Proteins captured by the alkyne probe ML293 at 10 µM versus DMSO in Staphylococcus aureus NCTC 8325

Cystargolides are natural β-lactones that covalently acylate the active-site serine of ClpP, the proteolytic core of the caseinolytic protease. In this activity-based protein profiling experiment, S. aureus NCTC 8325 was exposed to the clickable probe ML293 or to DMSO alone. The soluble lysate was then clicked to biotin-azide, and the probe-bound proteins were enriched on avidin beads and identified by label-free mass spectrometry.

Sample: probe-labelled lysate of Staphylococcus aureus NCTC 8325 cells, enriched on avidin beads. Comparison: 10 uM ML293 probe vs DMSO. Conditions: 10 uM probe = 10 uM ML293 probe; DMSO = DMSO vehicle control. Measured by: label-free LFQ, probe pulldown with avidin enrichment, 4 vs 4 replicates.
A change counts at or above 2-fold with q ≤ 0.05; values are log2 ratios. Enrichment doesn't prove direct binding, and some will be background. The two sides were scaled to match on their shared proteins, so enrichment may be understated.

Of 1126 proteins compared, 16 were enriched.

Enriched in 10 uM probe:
Gene,Name,Log2 ratio
SAOUHSC_01427,Probable CtpA-like serine protease,+8.0
SAOUHSC_00661,Alpha/beta hydrolase fold-3 domain-containing protein,+7.6
SAOUHSC_02844,Alpha/beta hydrolase fold-3 domain-containing protein,+7.1
SAOUHSC_01279,"Hydrolase, alpha/beta fold family domain protein",+6.3
hslV,ATP-dependent protease subunit HslV,+5.5
SAOUHSC_02759,DUF1307 domain-containing protein,+5.1
SAOUHSC_02900,Uncharacterized hydrolase SAOUHSC_02900,+5.0
SAOUHSC_00802,Carboxylesterase,+4.7
SAOUHSC_02751,Carboxylic ester hydrolase,+3.2
clpP,ATP-dependent Clp protease proteolytic subunit,+3.2
SAOUHSC_02962,S-formylglutathione hydrolase,+3.1
SAOUHSC_01649,Rhomboid family protein,+2.8
agrB,Accessory gene regulator protein B,+1.9
SAOUHSC_00253,Uncharacterized protein,+1.2

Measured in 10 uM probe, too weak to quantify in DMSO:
Symbol,Name,Replicates detected
SAOUHSC_02448,Alpha/beta hydrolase,4/4
SAOUHSC_01912,Peptidase S9 prolyl oligopeptidase catalytic domain-containing protein,4/4

Most of the enriched proteins are hydrolases with nucleophilic active sites: several alpha/beta-fold hydrolases and carboxylesterases, a CtpA-like serine protease, S-formylglutathione hydrolase, and the proteasome-like protease HslV. The intended target ClpP is enriched about 9-fold, well below several off-target hydrolases, so at this dose the probe is far from selective for ClpP. Membrane proteins such as a rhomboid protease and AgrB also appear among the captured proteins.